## Undepleted postmortem human blood proteome with high-pH reversed-phase fractionation (rows 1–473 of 947)

Blood taken from a deceased individual, whose death was suspected to involve a venomous snake, was analysed without removing abundant plasma proteins. Proteins were digested with trypsin and the peptides split into fractions by reversed-phase chromatography at high pH before mass spectrometry against human and snake databases.

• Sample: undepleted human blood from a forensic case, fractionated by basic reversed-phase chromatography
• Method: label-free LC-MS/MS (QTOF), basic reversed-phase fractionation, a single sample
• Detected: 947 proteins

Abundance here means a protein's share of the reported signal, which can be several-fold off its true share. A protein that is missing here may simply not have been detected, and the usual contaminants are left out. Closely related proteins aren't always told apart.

gene	amount (%)
HBB	16
HBA1	13
ALB	4.9
A2M	4.6
C3	3.1
APOA1	2.8
SERPINA1	2.3
APOB	1.9
HBG1	1.9
TF	1.9
C4A	1.8
HBD	1.6
FGB	1.5
IGHG1	1.5
IGKC	1.3
ORM1	1.1
IGHG3	1.1
FGG	1
CA1	1
PRDX2	1
SERPINA3	0.93
CP	0.83
ITIH4	0.74
CFB	0.74
CAT	0.73
IGHM	0.63
IGHA1	0.62
FGA	0.59
SELENBP1	0.57
IGKV1-16	0.53
IGLC3/IGLC2/IGLC6/…	0.52
CA2	0.51
TTR	0.51
ORM2	0.45
APOE	0.43
PPIA	0.42
BLVRB	0.42
SPTA1	0.42
PRDX6	0.42
RPIA	0.38
FN1	0.37
S100A9	0.34
AGT	0.32
SPTB	0.31
ALAD	0.29
AHSG	0.29
SERPING1	0.28
IGKV4-1	0.28
GAPDH	0.27
ACTG1	0.27
PGK1	0.27
CFH	0.26
FABP1/PRDM10	0.25
TXN	0.25
APOA2	0.24
A1BG	0.23
F2	0.23
KNG1	0.23
ADH1B/ADH1A	0.22
AZGP1	0.2
S100A8	0.2
GDI2	0.19
VCP	0.18
SLC4A1	0.18
C5	0.18
C9	0.18
ENO1	0.17
ANK1	0.16
HPX	0.16
PNP	0.16
SERPINC1	0.16
IGKV2D-28/IGKV2-40/IGKV2D-40/…	0.16
YWHAE	0.16
GC	0.15
ALDH1A1	0.15
APOA4	0.15
PSMA7	0.14
PEBP1	0.14
LRG1	0.14
SERPINA6	0.13
PSME1	0.12
ITIH1	0.12
ITIH3	0.12
CLU	0.12
LUM	0.11
TPI1	0.11
PARK7	0.11
MDH1	0.11
S100A6	0.11
C1S	0.11
FABP4	0.11
APOD	0.11
IGKV3-20	0.1
VTN	0.1
IGHV1-69	0.1
PLG	0.1
ITIH2	0.1
APEH	0.098
IGLV3-21	0.097
HSPA8	0.093
FLNA	0.093
COL6A3	0.092
UBB	0.092
MB	0.092
GOT1	0.089
C7	0.088
UBA1	0.088
IGHG4	0.087
SHBG	0.087
APOM	0.084
BPGM	0.083
IGLC1/IGLL5	0.082
FAH	0.082
ALDOB	0.082
C8B	0.082
PRDX1	0.082
PGD	0.08
IGHV3-72	0.08
C1QA	0.079
VWF	0.079
GSN	0.077
FBP1	0.076
TLN1	0.076
LTA4H	0.076
LCP1	0.074
ALDOC	0.073
SERPINB1	0.072
CFL1	0.072
AK1	0.07
DDT/DDTL	0.069
HRG	0.069
SLC2A1	0.068
GPI	0.068
HPR	0.068
CAPN1	0.068
APCS	0.068
SERPINF1	0.066
NME2	0.065
PGAM1	0.064
FABP3	0.064
TPM3	0.062
ESD	0.061
IGHV1-24	0.06
ENO2	0.059
LTF	0.059
SERPINA7	0.059
PSMA1	0.059
CKM	0.058
CAND1	0.057
DBI	0.056
C4B	0.055
SERPINF2	0.055
ATIC	0.055
UGP2	0.055
C1R	0.054
SNCA	0.054
ALDOA	0.054
APOL1	0.054
C6	0.053
CCT2	0.052
ST13/ST13P5/ST13P4	0.052
PPBP	0.051
CCT8	0.05
IGHV5-51	0.05
ALDH1L1	0.05
GSTP1	0.05
PZP	0.049
VCL	0.048
HSPA1A	0.048
MPST	0.048
PKLR	0.048
PGM1	0.048
IDH1	0.048
IGLV1-47/IGLV1-44	0.047
SAA4	0.047
EIF4A1	0.047
CBR1	0.046
CAP1	0.046
C4BPA	0.045
ARG1	0.045
HSP90AA1	0.045
GSTO1	0.045
ANXA1	0.044
CFI	0.044
EPB41	0.043
LDHB	0.043
HSPA4	0.043
MSN	0.043
FBXO7	0.043
TAGLN2	0.042
RAN	0.041
AKR1A1	0.041
USP14	0.041
IGHG2	0.041
ADSL	0.04
PFN1	0.04
STIP1	0.039
NAPRT	0.039
BHMT	0.039
UBE2N/UBE2NL	0.039
AHCY	0.037
PGLYRP2	0.037
LAP3	0.037
PTPA	0.036
TGFBI	0.036
IGKV1-39	0.036
C1QB	0.035
FCN3	0.035
GSS	0.035
PSMA6	0.035
PSME2	0.034
CA3	0.034
APOH	0.034
ANXA5	0.033
PROS1	0.033
APOC2	0.032
TKT	0.032
ACTN1	0.032
SOD1	0.032
UBE2V1	0.032
MPP1	0.032
PRPS1	0.031
C2	0.031
GPX1	0.031
CTSD	0.031
TAGLN	0.031
YWHAB	0.031
APOC1	0.03
GCLC	0.03
CLIC1	0.03
CALR	0.03
PON1	0.03
YWHAZ	0.03
CAPZB	0.03
USP5	0.03
HPRT1	0.03
TNXB	0.03
ACLY	0.029
CCT4	0.029
TALDO1	0.029
PSMC3	0.029
IGHA2	0.028
C8A	0.028
SH3BGRL	0.028
NUTF2	0.028
GSR	0.028
GGCT	0.028
UROD	0.028
DPP3	0.027
GYPA	0.027
NAPA	0.027
IGKV3-11	0.027
CPN2	0.026
MTHFD1	0.026
AFM	0.026
IGHV2-70D/IGHV2-70	0.026
OLA1	0.026
PPP2R1A	0.026
FH	0.026
SULT2A1	0.025
IGHV1-18	0.025
CTSB	0.025
PSMA4	0.025
IGHV3-23	0.025
RIDA	0.025
SKP1	0.024
PA2G4	0.024
LDHA	0.024
ADD2	0.024
ASS1	0.024
CPN1	0.024
NSFL1C	0.024
RAC1	0.023
LCN2	0.023
RBP4	0.023
TCP1	0.023
ALDH16A1	0.023
ARHGDIB	0.023
HSPA5	0.023
PEPD	0.023
APRT	0.022
HMBS	0.022
YWHAG	0.022
CLEC3B	0.022
QDPR	0.022
HBQ1	0.022
ASL	0.022
CD14	0.022
HAGH	0.022
CCT5	0.022
TPP1	0.021
CCT6A	0.021
PTGR1	0.021
ROCK2	0.021
BLVRA	0.021
CAPNS1	0.021
MMP9	0.021
PITHD1	0.021
IGKV1-5	0.02
CCT3	0.02
ACAT2	0.02
MYH9	0.02
EIF5A/EIF5AL1	0.02
F5	0.02
CAST	0.02
P4HB	0.02
UBE2L3	0.02
LGALS3BP	0.02
ADH4	0.02
HBZ	0.02
RAD23A	0.019
ACO1	0.019
NPEPPS	0.019
CPPED1	0.019
VIM	0.019
PSMC2	0.019
ACAA2	0.019
CRP	0.019
SERPINA4	0.019
KPNB1	0.019
STOM	0.019
BLMH	0.019
FASN	0.019
C8G	0.019
PCMT1	0.019
ACTN4	0.018
PGM2	0.018
PSMA5	0.018
IGHD	0.018
GFUS	0.018
PSMB4	0.018
IGKV1-17	0.018
LBP	0.018
DDI2	0.018
ANXA6	0.018
H4C1	0.018
GSTA2/GSTA1/GSTA5/…	0.018
ARHGAP1	0.018
ACY1	0.017
CMBL	0.017
CAPZA2	0.017
PSMA2	0.017
PDCD6IP	0.017
KLKB1	0.017
RNH1	0.017
TPT1	0.017
FTCD	0.017
NIF3L1	0.016
ATP6V1A	0.016
C1QC	0.016
ALDH2	0.016
CYRIB	0.016
AOX1	0.016
ANXA3	0.016
PAFAH1B3	0.016
LXN	0.016
GNMT	0.016
TSN	0.016
CAPZA1	0.016
APOC3	0.015
TPP2	0.015
PDE4DIP	0.015
ENO3	0.015
G6PD	0.015
ANXA7	0.015
FERMT3	0.015
HSPG2	0.015
PIP4K2A	0.015
HEBP1	0.015
HINT1	0.014
GET3	0.014
WDR1	0.014
ALDH9A1	0.014
AMBP	0.014
PF4/PF4V1	0.014
PSMD5	0.014
ADD1	0.014
AKR1C1	0.014
UGDH	0.014
PSMD2	0.013
HPD	0.013
PSMC6	0.013
ACTR2	0.013
TXNDC17	0.013
CPS1	0.013
DDB1	0.013
CTH	0.013
EPB42	0.013
PSMA3	0.013
IGHV4-39	0.013
CNDP2	0.013
RBP1	0.013
CMPK1	0.013
PKM	0.012
HNRNPK	0.012
LYVE1	0.012
HBM	0.012
NAMPT	0.012
SHMT1	0.012
MAPRE1	0.012
YWHAQ	0.012
FABP5	0.012
F13A1	0.012
GCLM	0.012
TXNL1	0.012
TANGO2	0.012
MPO	0.012
THBS1	0.012
ADH5	0.012
SORD	0.012
COPS4	0.012
UBE2K	0.012
IGHV3-49	0.011
RSU1	0.011
GRHPR	0.011
NANS	0.011
AKR7A2	0.011
RNF123	0.011
AGER	0.011
IGHV3-73	0.011
EZR	0.011
PNPO	0.011
GLOD4	0.011
USP15	0.011
COL18A1	0.011
PRPSAP2	0.011
TUBB4B	0.011
PITPNA	0.011
GLIPR2	0.011
SERPIND1	0.011
ADH6	0.01
RAP1B	0.01
FBLN1	0.01
EEF2	0.01
GDI1	0.01
IGLV3-10	0.01
TKFC	0.01
CUL3	0.01
IQGAP1	0.0099
RDX	0.0098
GLUL	0.0098
HSP90AB1	0.0097
PSMC1	0.0097
CCS	0.0096
IGHV3-64	0.0096
FKBP4	0.0095
PFDN4	0.0095
LCAT	0.0094
PSMD1	0.0094
COL14A1	0.0094
COPS6	0.0093
TYMP	0.0093
FLOT1	0.0093
UCHL3	0.0092
COPS7B	0.0091
AKR7A3	0.0088
PITPNB	0.0087
GPD1	0.0087
FLNB	0.0086
KHK	0.0086
CCT7	0.0085
HEBP2	0.0085
ATRN	0.0085
DARS1	0.0084
UBAC1	0.0084
PSMB3	0.0084
ABHD14B	0.0084
RAB5C	0.0084
CDC37	0.0083
STAB1	0.0083
UFM1	0.0083
TNC	0.0082
PSMB5	0.0082

Because this is whole blood, hemoglobin chains rank above albumin. Classic plasma proteins follow: alpha-2-macroglobulin, complement C3, apolipoproteins A-I and B-100, transferrin, fibrinogen chains and many immunoglobulin constant regions. Erythrocyte membrane skeleton proteins, such as the spectrin alpha and beta chains, also appear.